Title: Arabidopsis thaliana LEA7, Late embryogenesis abundant protein 7

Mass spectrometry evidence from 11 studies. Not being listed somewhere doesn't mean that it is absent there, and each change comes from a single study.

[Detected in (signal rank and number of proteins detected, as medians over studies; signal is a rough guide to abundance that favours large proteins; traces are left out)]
  dry seed: rank 33 of 2800 (1 study)
  seed: rank 160 of 1400 (3 studies, 78 to 1100)
  leaf epidermis: rank 1900 of 3700 (1 study)

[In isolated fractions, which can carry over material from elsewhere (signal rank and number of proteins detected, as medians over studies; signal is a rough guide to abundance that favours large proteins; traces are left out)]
  germinating seed, heat-stable proteome: rank 28 of 490 (1 study)
  seed, heat-stable proteome: rank 20 of 250 (1 study)
  seed, monosomes: rank 110 of 6300 (1 study)
  seed, polysomes: rank 120 of 5300 (1 study)
  seedling, heat-stable proteome: rank 150 of 650 (1 study)

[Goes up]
  rosette leaves of 7-week-old Arabidopsis thaliana Col-0 plants grown in short days | gnat7 knockout vs wild type | 4.9× (n=4)
  seeds of Arabidopsis thaliana accession Cvi-0 vs seeds of Arabidopsis thaliana accession Col-0 | Cvi-0 vs Col-0, imbibed seeds, polysomal fraction | 2.3× (n=3)
  Arabidopsis thaliana plants | nitrogen starvation vs control with nitrogen, in atg5 knockout | 2.5× (n=4)
  Arabidopsis thaliana plants | nitrogen starvation vs control with nitrogen, in atg7 knockout | 2.7× (n=4)

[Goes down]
  dry seeds of Arabidopsis thaliana | YFP-AFP2 overexpression vs dwa1 dwa2 double mutant, both in dwa1 dwa2 background | 2× (n=3)
  seeds of Arabidopsis thaliana Col-0 | 48 h vs 26 h after imbibition | 3.5× (n=3)
  seeds of Arabidopsis thaliana Col-0 | 72 h vs 48 h after imbibition | 2.4× (n=3)
  whole seedlings of Arabidopsis thaliana Col-0 grown 3 days in the dark | 24 h white light vs 0 h (etiolated) | 2× (n=3)
  whole seedlings of Arabidopsis thaliana Col-0 grown 3 days in the dark | 48 h white light vs 0 h (etiolated) | 5× (n=3)
  whole seedlings of Arabidopsis thaliana Col-0 grown 3 days in the dark | 72 h white light vs 0 h (etiolated) | 4.2× (n=3)
  whole seedlings of Arabidopsis thaliana Col-0 grown 3 days in the dark | 96 h white light vs 0 h (etiolated) | 5.1× (n=3)

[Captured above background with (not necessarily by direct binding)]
  streptavidin pull-downs of biotinylated proteins from five-day-old Arabidopsis thaliana seedlings | TurboID-YFP-REM1.2 vs Col-0 without TurboID, both in 0.5 M sorbitol for 15 min | quantified only in REM1.2 sorbitol (n=3)